Flagellar associated protein (CHLRE_11g467531v5) in Chlamydomonas reinhardtii

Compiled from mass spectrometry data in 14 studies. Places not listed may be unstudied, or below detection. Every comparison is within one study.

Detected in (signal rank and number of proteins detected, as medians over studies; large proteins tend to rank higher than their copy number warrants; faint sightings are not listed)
* cultured cells [#1300 of 2800 (14 studies, middle half 1100 to 1500)]

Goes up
* very low CO2 (24 h) vs high CO2, in wild type, in Chlamydomonas reinhardtii CC-4349 cells grown photoautotrophically: 5.8× (n=6)
* very low CO2 (24 h) vs high CO2, in CP12 deletion mutant, in Chlamydomonas reinhardtii CC-4349 cells grown photoautotrophically: 3.2× (n=6)

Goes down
* high light for 24 h vs normal light, in Chlamydomonas reinhardtii cells grown photoautotrophically in TP medium (strains CC-124, CC-125 and CC-4375 IFT46::YFP): 2.3× (n=12)

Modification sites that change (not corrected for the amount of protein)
* S381 phosphorylation (CHLRE_11g467531v5): PetD ΔN vs wild type, in Chlamydomonas reinhardtii cells: 2.8× higher (n=4)
* S399 phosphorylation (CHLRE_11g467531v5): high light for 24 h vs normal light, in Chlamydomonas reinhardtii cells grown photoautotrophically in TP medium (strains CC-124, CC-125 and CC-4375 IFT46::YFP): 3.4× lower (n=12)
* T397 phosphorylation (CHLRE_11g467531v5): PetD ΔN vs wild type, in Chlamydomonas reinhardtii cells: 4.4× higher (n=4)